# PA14_37745 (Probable carbamoyl transferase), Pseudomonas aeruginosa

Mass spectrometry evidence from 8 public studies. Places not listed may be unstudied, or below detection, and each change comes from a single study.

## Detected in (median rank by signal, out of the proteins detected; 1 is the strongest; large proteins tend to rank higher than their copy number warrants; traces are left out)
  cultured cells  rank 820 of 2600 (7 studies, 150 to 2100)

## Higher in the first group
  6 h vs 1 h of growth [Pseudomonas aeruginosa PA14 liquid cultures]: 2.3x (n=4)

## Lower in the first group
  transition to carbon starvation (immediately after switch) vs 48 h nitrogen starvation [Pseudomonas aeruginosa UCBPP-PA14 cells in MOPS minimal medium]: 2.5x (n=4)
  24 h carbon starvation (after nitrogen starvation) vs 48 h nitrogen starvation [Pseudomonas aeruginosa UCBPP-PA14 cells in MOPS minimal medium]: 6.6x (n=4)
  nutrient-replete growth vs 48 h nitrogen starvation [Pseudomonas aeruginosa UCBPP-PA14 cells in MOPS minimal medium]: 41x (n=4)
  3 h vs 1 h of growth [Pseudomonas aeruginosa PA14 liquid cultures]: 3.2x (n=4)